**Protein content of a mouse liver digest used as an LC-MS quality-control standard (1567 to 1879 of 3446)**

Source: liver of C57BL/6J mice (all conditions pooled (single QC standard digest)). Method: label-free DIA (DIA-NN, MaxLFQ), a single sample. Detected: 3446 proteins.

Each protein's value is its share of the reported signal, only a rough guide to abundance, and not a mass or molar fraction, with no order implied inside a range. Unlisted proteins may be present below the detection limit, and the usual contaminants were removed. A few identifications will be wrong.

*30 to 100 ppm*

| gene | protein id | name |
| --- | --- | --- |
| Abcb4 | P21440 | Phosphatidylcholine translocator ABCB4 |
| Abcb7 | Q61102 | Iron-sulfur clusters transporter ABCB7, mitochondrial |
| Abcf1 | Q6P542 | ATP-binding cassette sub-family F member 1 |
| Abcf2 | Q99LE6 | ATP-binding cassette sub-family F member 2 |
| Abcg2 | Q7TMS5 | Broad substrate specificity ATP-binding cassette transporter ABCG2 |
| Abi1 | Q8CBW3 | Abl interactor 1 |
| Acp6 | Q8BP40 | Lysophosphatidic acid phosphatase type 6 |
| Acsf3 | Q3URE1 | Malonate--CoA ligase ACSF3, mitochondrial |
| Acyp1 | P56376 | Acylphosphatase-1 |
| Adh4 | Q9QYY9 | All-trans-retinol dehydrogenase [NAD(+)] ADH4 |
| Adipor2 | Q8BQS5 | Adiponectin receptor protein 2 |
| Adrm1 | Q9JKV1 | Proteasomal ubiquitin receptor ADRM1 |
| Ago1 | Q8CJG1 | Protein argonaute-1 |
| Ahsg | P29699 | Alpha-2-HS-glycoprotein |
| Ak1 | Q9R0Y5 | Adenylate kinase isoenzyme 1 |
| Alcam | Q61490 | CD166 antigen |
| Aldoc | P05063 | Fructose-bisphosphate aldolase C |
| Ambp | Q07456 | Protein AMBP |
| Anp32b | Q9EST5 | Acidic leucine-rich nuclear phosphoprotein 32 family member B |
| Anxa3 | O35639 | Annexin A3 |
| Ap3b1 | Q9Z1T1 | AP-3 complex subunit beta-1 |
| Apex1 | P28352 | DNA repair nuclease/redox regulator APEX1 |
| Apip | Q9WVQ5 | Methylthioribulose-1-phosphate dehydratase |
| Apmap | Q9D7N9 | Adipocyte plasma membrane-associated protein |
| Apoc4 | Q61268 | Apolipoprotein C-IV |
| Arf4 | P61750 | ADP-ribosylation factor 4 |
| Arl8b | Q9CQW2 | ADP-ribosylation factor-like protein 8B |
| Armc1 | Q9D7A8 | Armadillo repeat-containing protein 1 |
| Atp13a1 | Q9EPE9 | Endoplasmic reticulum transmembrane helix translocase |
| Atp1b3 | P97370 | Sodium/potassium-transporting ATPase subunit beta-3 |
| Atp6v1g1 | Q9CR51 | V-type proton ATPase subunit G 1 |
| Bag3 | Q9JLV1 | BAG family molecular chaperone regulator 3 |
| Banf1 | O54962 | Barrier-to-autointegration factor |
| Bax | Q07813 | Apoptosis regulator BAX |
| Bcap31 | Q61335 | B-cell receptor-associated protein 31 |
| Bcl2l13 | P59017 | Bcl-2-like protein 13 |
| Bgn | P28653 | Biglycan |
| Bola1 | Q9D8S9 | BolA-like protein 1 |
| Bola2 | Q8BGS2 | BolA-like protein 2 |
| Bzw2 | Q91VK1 | eIF5-mimic protein 1 |
| C4b | P01029 | Complement C4-B |
| C8a | Q8K182 | Complement component C8 alpha chain |
| C8g | Q8VCG4 | Complement component C8 gamma chain |
| Ca14 | Q9WVT6 | Carbonic anhydrase 14 |
| Ca2 | P00920 | Carbonic anhydrase 2 |
| Cab39l | Q9DB16 | Calcium-binding protein 39-like |
| Capn2 | O08529 | Calpain-2 catalytic subunit |
| Capns1 | O88456 | Calpain small subunit 1 |
| Carhsp1 | Q9CR86 | Calcium-regulated heat stable protein 1 |
| Cbx3 | P23198 | Chromobox protein homolog 3 |
| Ccdc47 | Q9D024 | PAT complex subunit CCDC47 |
| Cd1d1 | P11609 | Antigen-presenting glycoprotein CD1d1 |
| Cd36 | Q08857 | Platelet glycoprotein 4 |
| Cdk5rap3 | Q99LM2 | CDK5 regulatory subunit-associated protein 3 |
| Ceacam1 | P31809 | Cell adhesion molecule CEACAM1 |
| Celf1 | P28659 | CUGBP Elav-like family member 1 |
| Ces1c | P23953 | Carboxylesterase 1C |
| Chmp2a | Q9DB34 | Charged multivesicular body protein 2a |
| Chordc1 | Q9D1P4 | Cysteine and histidine-rich domain-containing protein 1 |
| Clint1 | Q99KN9 | Clathrin interactor 1 |
| Cmah | Q61419 | Cytidine monophosphate-N-acetylneuraminic acid hydroxylase |
| Cmas | Q99KK2 | N-acylneuraminate cytidylyltransferase |
| Cobll1 | Q3UMF0 | Cordon-bleu protein-like 1 |
| Col14a1 | Q80X19 | Collagen alpha-1(XIV) chain |
| Col18a1 | P39061 | Collagen alpha-1(XVIII) chain |
| Cops6 | O88545 | COP9 signalosome complex subunit 6 |
| Cops8 | Q8VBV7 | COP9 signalosome complex subunit 8 |
| Coq5 | Q9CXI0 | 2-methoxy-6-polyprenyl-1,4-benzoquinol methylase, mitochondrial |
| Cpne1 | Q8C166 | Copine-1 |
| Crip2 | Q9DCT8 | Cysteine-rich protein 2 |
| Cryl1 | Q99KP3 | Lambda-crystallin homolog |
| Cryzl2 | Q3UNZ8 | Quinone oxidoreductase-like protein 2 |
| Csk | P41241 | Tyrosine-protein kinase CSK |
| Csnk1a1 | Q8BK63 | Casein kinase I isoform alpha |
| Cul1 | Q9WTX6 | Cullin-1 |
| Cul2 | Q9D4H8 | Cullin-2 |
| Cul4b | A2A432 | Cullin-4B |
| Cutc | Q9D8X1 | Copper homeostasis protein cutC homolog |
| Cyp3a25 | O09158 | Cytochrome P450 3A25 |
| Dap | Q91XC8 | Death-associated protein 1 |
| Dcaf8 | Q8N7N5 | DDB1- and CUL4-associated factor 8 |
| Dcakd | Q8BHC4 | Dephospho-CoA kinase domain-containing protein |
| Dcps | Q9DAR7 | m7GpppX diphosphatase |
| Dctn2 | Q99KJ8 | Dynactin subunit 2 |
| Ddx19a | Q61655 | ATP-dependent RNA helicase DDX19A |
| Deptor | Q570Y9 | DEP domain-containing mTOR-interacting protein |
| Dhrs3 | O88876 | Short-chain dehydrogenase/reductase 3 |
| Dhrs7 | Q9CXR1 | Dehydrogenase/reductase SDR family member 7 |
| Dnajc19 | Q9CQV7 | Mitochondrial import inner membrane translocase subunit TIM14 |
| Dpm1 | O70152 | Dolichol-phosphate mannosyltransferase subunit 1 |
| Dpp7 | Q9ET22 | Dipeptidyl peptidase 2 |
| Dsg2 | O55111 | Desmoglein-2 |
| Dsp | E9Q557 | Desmoplakin |
| Dusp3 | Q9D7X3 | Dual specificity protein phosphatase 3 |
| Ebp | P70245 | 3-beta-hydroxysteroid-Delta(8),Delta(7)-isomerase |
| Edf1 | Q9JMG1 | Endothelial differentiation-related factor 1 |
| Eef1e1 | Q9D1M4 | Eukaryotic translation elongation factor 1 epsilon-1 |
| Eefsec | Q9JHW4 | Selenocysteine-specific elongation factor |
| Eif4g2 | Q62448 | Eukaryotic translation initiation factor 4 gamma 2 |
| Eif5b | Q05D44 | Eukaryotic translation initiation factor 5B |
| Eloc | P83940 | Elongin-C |
| Emc1 | Q8C7X2 | ER membrane protein complex subunit 1 |
| Emc2 | Q9CRD2 | ER membrane protein complex subunit 2 |
| Emc8 | O70378 | ER membrane protein complex subunit 8 |
| Entpd5 | Q9WUZ9 | Ectonucleoside triphosphate diphosphohydrolase 5 |
| Eps15 | P42567 | Epidermal growth factor receptor substrate 15 |
| Erlin2 | Q8BFZ9 | Erlin-2 |
| Etnppl | Q8BWU8 | Ethanolamine-phosphate phospho-lyase |
| FAM120A | Q6A0A9 | Constitutive coactivator of PPAR-gamma-like protein 1 |
| Fbxo22 | Q78JE5 | F-box only protein 22 |
| Fdft1 | P53798 | Squalene synthase |
| Fis1 | Q9CQ92 | Mitochondrial fission 1 protein |
| Flna | Q8BTM8 | Filamin-A |
| Flnc | Q8VHX6 | Filamin-C |
| Fmo2 | Q8K2I3 | Dimethylaniline monooxygenase [N-oxide-forming] 2 |
| Ftl1 | P29391 | Ferritin light chain 1 |
| Fubp1 | Q91WJ8 | Far upstream element-binding protein 1 |
| Fxn | O35943 | Frataxin, mitochondrial |
| Gas2 | P11862 | Growth arrest-specific protein 2 |
| Gck | P52792 | Hexokinase-4 |
| Glb1 | P23780 | Beta-galactosidase |
| Gltpd2 | Q8K0R6 | Glycolipid transfer protein domain-containing protein 2 |
| Gmfb | Q9CQI3 | Glia maturation factor beta |
| Gna11 | P21278 | Guanine nucleotide-binding protein subunit alpha-11 |
| Gnai3 | Q9DC51 | Guanine nucleotide-binding protein G(i) subunit alpha-3 |
| Gyg1 | Q9R062 | Glycogenin-1 |
| H2-Q10 | P01898 | H-2 class I histocompatibility antigen, Q10 alpha chain |
| Hdac1 | O09106 | Histone deacetylase 1 |
| Hdhd5 | Q91WM2 | Haloacid dehalogenase-like hydrolase domain-containing 5 |
| Hexa | P29416 | Beta-hexosaminidase subunit alpha |
| Hint3 | Q9CPS6 | Adenosine 5'-monophosphoramidase HINT3 |
| Hnrnph2 | P70333 | Heterogeneous nuclear ribonucleoprotein H2 |
| Hnrnpul2 | Q00PI9 | Heterogeneous nuclear ribonucleoprotein U-like protein 2 |
| Hp1bp3 | Q3TEA8 | Heterochromatin protein 1-binding protein 3 |
| Hsd17b7 | O88736 | 3-keto-steroid reductase/17-beta-hydroxysteroid dehydrogenase 7 |
| Hspa4l | P48722 | Heat shock 70 kDa protein 4L |
| Hspb1 | P14602 | Heat shock protein beta-1 |
| Idnk | Q8R0J8 | Probable gluconokinase |
| Ifi35 | Q9D8C4 | Interferon-induced 35 kDa protein homolog |
| Ifitm3 | Q9CQW9 | Interferon-induced transmembrane protein 3 |
| Ilf2 | Q9CXY6 | Interleukin enhancer-binding factor 2 |
| Ilk | O55222 | Scaffold protein ILK |
| Ipo7 | Q9EPL8 | Importin-7 |
| Irf3 | P70671 | Interferon regulatory factor 3 |
| Ist1 | Q9CX00 | IST1 homolog |
| Itih1 | Q61702 | Inter-alpha-trypsin inhibitor heavy chain H1 |
| Itpa | Q9D892 | Inosine triphosphate pyrophosphatase |
| Larp1 | Q6ZQ58 | La-related protein 1 |
| Ldhb | P16125 | L-lactate dehydrogenase B chain |
| Lin7c | O88952 | Protein lin-7 homolog C |
| Lrpap1 | P55302 | Alpha-2-macroglobulin receptor-associated protein |
| Lsr | Q99KG5 | Lipolysis-stimulated lipoprotein receptor |
| Lum | P51885 | Lumican |
| Maip1 | Q8BHE8 | m-AAA protease-interacting protein 1, mitochondrial |
| Man2b1 | O09159 | Lysosomal alpha-mannosidase |
| Mapk1 | P63085 | Mitogen-activated protein kinase 1 |
| Mat2a | Q3THS6 | S-adenosylmethionine synthase isoform type-2 |
| Mcfd2 | Q8K5B2 | Multiple coagulation factor deficiency protein 2 homolog |
| Memo1 | Q91VH6 | Protein MEMO1 |
| Mia2 | Q91ZV0 | Melanoma inhibitory activity protein 2 |
| Mocos | Q14CH1 | Molybdenum cofactor sulfurase |
| Mon2 | Q80TL7 | Protein MON2 homolog |
| Mrpl13 | Q9D1P0 | Large ribosomal subunit protein uL13m |
| Mrpl17 | Q9D8P4 | Large ribosomal subunit protein bL17m |
| Mrpl4 | Q9DCU6 | Large ribosomal subunit protein uL4m |
| Mrps15 | Q9DC71 | Small ribosomal subunit protein uS15m |
| Mrps2 | Q924T2 | Small ribosomal subunit protein uS2m |
| Mrps34 | Q9JIK9 | Small ribosomal subunit protein mS34 |
| Mtfp1 | Q9CRB8 | Mitochondrial fission process protein 1 |
| Mtnd4 | P03911 | NADH-ubiquinone oxidoreductase chain 4 |
| Mug2 | P28666 | Murinoglobulin-2 |
| Myo1c | Q9WTI7 | Unconventional myosin-Ic |
| Nans | Q99J77 | N-acetylneuraminate-9-phosphate synthase |
| Nap1l4 | Q78ZA7 | Nucleosome assembly protein 1-like 4 |
| Nat2 | P50295 | Arylamine N-acetyltransferase 2 |
| Naxd | Q9CZ42 | ATP-dependent (S)-NAD(P)H-hydrate dehydratase |
| Ncald | Q91X97 | Neurocalcin-delta |
| Ndufv3 | Q8BK30 | NADH dehydrogenase [ubiquinone] flavoprotein 3, mitochondrial |
| Nfix | P70257 | Nuclear factor 1 X-type |
| Nfu1 | Q9QZ23 | NFU1 iron-sulfur cluster scaffold homolog, mitochondrial |
| Nipsnap2 | O55126 | Protein NipSnap homolog 2 |
| Nmral1 | Q8K2T1 | NmrA-like family domain-containing protein 1 |
| Nnmt | O55239 | Nicotinamide N-methyltransferase |
| Nolc1 | E9Q5C9 | Nucleolar and coiled-body phosphoprotein 1 |
| Nop58 | Q6DFW4 | Nucleolar protein 58 |
| Nsf | P46460 | Vesicle-fusing ATPase |
| Nt5c | Q9JM14 | 5'(3')-deoxyribonucleotidase, cytosolic type |
| Nudc | O35685 | Nuclear migration protein nudC |
| Nudt12 | Q9DCN1 | NAD-capped RNA hydrolase NUDT12 |
| Nup93 | Q8BJ71 | Nuclear pore complex protein Nup93 |
| Nup98 | Q6PFD9 | Nuclear pore complex protein Nup98-Nup96 |
| Osbpl1a | Q91XL9 | Oxysterol-binding protein-related protein 1 |
| Oxsm | Q9D404 | 3-oxoacyl-[acyl-carrier-protein] synthase, mitochondrial |
| Pabpn1 | Q8CCS6 | Polyadenylate-binding protein 2 |
| Pacsin2 | Q9WVE8 | Protein kinase C and casein kinase substrate in neurons protein 2 |
| Pafah1b1 | P63005 | Platelet-activating factor acetylhydrolase IB subunit beta |
| Pafah2 | Q8VDG7 | Platelet-activating factor acetylhydrolase 2, cytoplasmic |
| Pak2 | Q8CIN4 | Serine/threonine-protein kinase PAK 2 |
| Parp9 | Q8CAS9 | Protein mono-ADP-ribosyltransferase PARP9 |
| Pcbd2 | Q9CZL5 | Pterin-4-alpha-carbinolamine dehydratase 2 |
| Pcyt1a | P49586 | Choline-phosphate cytidylyltransferase A |
| Pdk1 | Q8BFP9 | [Pyruvate dehydrogenase (acetyl-transferring)] kinase isozyme 1, mitochondrial |
| Pdlim5 | Q8CI51 | PDZ and LIM domain protein 5 |
| Pex1 | Q5BL07 | Peroxisomal ATPase PEX1 |
| Pex11a | Q9Z211 | Peroxisomal membrane protein 11A |
| Pex19 | Q8VCI5 | Peroxisomal biogenesis factor 19 |
| Pex5 | O09012 | Peroxisomal targeting signal 1 receptor |
| Pfdn2 | O70591 | Prefoldin subunit 2 |
| Pgm2 | Q7TSV4 | Phosphopentomutase |
| Phkg2 | Q9DB30 | Phosphorylase b kinase gamma catalytic chain, liver/testis isoform |
| Phpt1 | Q9DAK9 | 14 kDa phosphohistidine phosphatase |
| Plaa | P27612 | Phospholipase A-2-activating protein |
| Plbd2 | Q3TCN2 | Putative phospholipase B-like 2 |
| Plin3 | Q9DBG5 | Perilipin-3 |
| Plxnb2 | B2RXS4 | Plexin-B2 |
| Pmvk | Q9D1G2 | Phosphomevalonate kinase |
| Ppif | Q99KR7 | Peptidyl-prolyl cis-trans isomerase F, mitochondrial |
| Prelp | Q9JK53 | Prolargin |
| Prkaa2 | Q8BRK8 | 5'-AMP-activated protein kinase catalytic subunit alpha-2 |
| Prpf19 | Q99KP6 | Pre-mRNA-processing factor 19 |
| Prpf8 | Q99PV0 | Pre-mRNA-processing-splicing factor 8 |
| Prpsap1 | Q9D0M1 | Phosphoribosyl pyrophosphate synthase-associated protein 1 |
| Prpsap2 | Q8R574 | Phosphoribosyl pyrophosphate synthase-associated protein 2 |
| Prrc1 | Q3UPH1 | Protein PRRC1 |
| Psme3 | P61290 | Proteasome activator complex subunit 3 |
| Ptpa | P58389 | Serine/threonine-protein phosphatase 2A activator |
| Ptpn6 | P29351 | Tyrosine-protein phosphatase non-receptor type 6 |
| Ptrh2 | Q8R2Y8 | Peptidyl-tRNA hydrolase 2, mitochondrial |
| Puf60 | Q3UEB3 | Poly(U)-binding-splicing factor PUF60 |
| Pym1 | Q8CHP5 | Partner of Y14 and mago |
| Rab21 | P35282 | Ras-related protein Rab-21 |
| Rab32 | Q9CZE3 | Ras-related protein Rab-32 |
| Rbks | Q8R1Q9 | Ribokinase |
| Rbm14 | Q8C2Q3 | RNA-binding protein 14 |
| Rcc1 | Q8VE37 | Regulator of chromosome condensation |
| Rdh11 | Q9QYF1 | Retinol dehydrogenase 11 |
| Rer1 | Q9CQU3 | Protein RER1 |
| Rexo2 | Q9D8S4 | Oligoribonuclease, mitochondrial |
| Rhoa | Q9QUI0 | Transforming protein RhoA |
| Rnaset2a/Rnaset2b | C0HKG5 | Ribonuclease T2-A |
| Rnpep | Q8VCT3 | Aminopeptidase B |
| Rpl22l1 | Q9D7S7 | Ribosomal protein eL22-like 1 |
| Ruvbl2 | Q9WTM5 | RuvB-like 2 |
| Samhd1 | Q60710 | Deoxynucleoside triphosphate triphosphohydrolase SAMHD1 |
| Sbds | P70122 | Ribosome maturation protein SBDS |
| Sbno1 | Q689Z5 | Protein strawberry notch homolog 1 |
| Scrn3 | Q3TMH2 | Secernin-3 |
| Sdf2l1 | Q9ESP1 | Stromal cell-derived factor 2-like protein 1 |
| Sec23b | Q9D662 | Protein transport protein Sec23B |
| Sec23ip | Q6NZC7 | SEC23-interacting protein |
| Septin7 | O55131 | Septin-7 |
| Serpina1b | P22599 | Alpha-1-antitrypsin 1-2 |
| Serpinc1 | P32261 | Antithrombin-III |
| Serpinh1 | P19324 | Serpin H1 |
| Sf3a1 | Q8K4Z5 | Splicing factor 3A subunit 1 |
| Sgpl1 | Q8R0X7 | Sphingosine-1-phosphate lyase 1 |
| Sigmar1 | O55242 | Sigma non-opioid intracellular receptor 1 |
| Slc25a12 | Q8BH59 | Electrogenic aspartate/glutamate antiporter SLC25A12, mitochondrial |
| Slc25a16 | Q8C0K5 | Solute carrier family 25 member 16 |
| Slc26a1 | P58735 | Sulfate anion transporter 1 |
| Slc29a1 | Q9JIM1 | Equilibrative nucleoside transporter 1 |
| Slirp | Q9D8T7 | SRA stem-loop-interacting RNA-binding protein, mitochondrial |
| Snrnp70 | Q62376 | U1 small nuclear ribonucleoprotein 70 kDa |
| Snrpa1 | P57784 | U2 small nuclear ribonucleoprotein A' |
| Sntb2 | Q61235 | Beta-2-syntrophin |
| Snu13 | Q9D0T1 | NHP2-like protein 1 |
| Snx1 | Q9WV80 | Sorting nexin-1 |
| Soat2 | O88908 | Sterol O-acyltransferase 2 |
| Son | Q9QX47 | Protein SON |
| Spcs1 | Q9D958 | Signal peptidase complex subunit 1 |
| Srp68 | Q8BMA6 | Signal recognition particle subunit SRP68 |
| Srrt | Q99MR6 | Serrate RNA effector molecule homolog |
| Stard5 | Q9EPQ7 | StAR-related lipid transfer protein 5 |
| Stat1 | P42225 | Signal transducer and activator of transcription 1 |
| Stat3 | P42227 | Signal transducer and activator of transcription 3 |
| Sts | P50427 | Steryl-sulfatase |
| Sult1b1 | Q9QWG7 | Sulfotransferase 1B1 |
| Taok3 | Q8BYC6 | Serine/threonine-protein kinase TAO3 |
| Tbcel | Q8C5W3 | Tubulin-specific chaperone cofactor E-like protein |
| Thrap3 | Q569Z6 | Thyroid hormone receptor-associated protein 3 |
| Timm17b | Q9Z0V7 | Mitochondrial import inner membrane translocase subunit Tim17-B |
| Tln2 | Q71LX4 | Talin-2 |
| Tmem135 | Q9CYV5 | Transmembrane protein 135 |
| Tmod3 | Q9JHJ0 | Tropomodulin-3 |
| Tmsb4x | P20065 | Thymosin beta-4 |
| Tmx2 | Q9D710 | Thioredoxin-related transmembrane protein 2 |
| Tollip | Q9QZ06 | Toll-interacting protein |
| Tomm40 | Q9QYA2 | Mitochondrial import receptor subunit TOM40 homolog |
| Tor1aip1 | Q921T2 | Torsin-1A-interacting protein 1 |
| Tra2b | P62996 | Transformer-2 protein homolog beta |
| Trabd | Q99JY4 | TraB domain-containing protein |
| Trappc3 | O55013 | Trafficking protein particle complex subunit 3 |
| Trmt112 | Q9DCG9 | Multifunctional methyltransferase subunit TRM112-like protein |
| Tsn | Q62348 | Translin |
| Tspan9 | Q8BJU2 | Tetraspanin-9 |
| Txndc12 | Q9CQU0 | Thioredoxin domain-containing protein 12 |
| Txnrd2 | Q9JLT4 | Thioredoxin reductase 2, mitochondrial |
| U2af2 | P26369 | Splicing factor U2AF 65 kDa subunit |
| Uap1l1 | Q3TW96 | UDP-N-acetylhexosamine pyrophosphorylase-like protein 1 |
| Uba2 | Q9Z1F9 | SUMO-activating enzyme subunit 2 |
| Ube2i | P63280 | SUMO-conjugating enzyme UBC9 |
| Ube2m | P61082 | NEDD8-conjugating enzyme Ubc12 |
| Ube2v2 | Q9D2M8 | Ubiquitin-conjugating enzyme E2 variant 2 |
| Ubfd1 | Q78JW9 | Ubiquitin domain-containing protein UBFD1 |
| Ugt3a1 | Q3UP75 | UDP-glucuronosyltransferase 3A1 |
| Usp10 | P52479 | Ubiquitin carboxyl-terminal hydrolase 10 |
| Usp4 | P35123 | Ubiquitin carboxyl-terminal hydrolase 4 |
| Usp9x | P70398 | Ubiquitin carboxyl-terminal hydrolase 9X |
| Vbp1 | P61759 | Prefoldin subunit 3 |
| Vtn | P29788 | Vitronectin |
| Wbp2 | P97765 | WW domain-binding protein 2 |
| Xrn2 | Q9DBR1 | 5'-3' exoribonuclease 2 |
| Zmpste24 | Q80W54 | CAAX prenyl protease 1 homolog |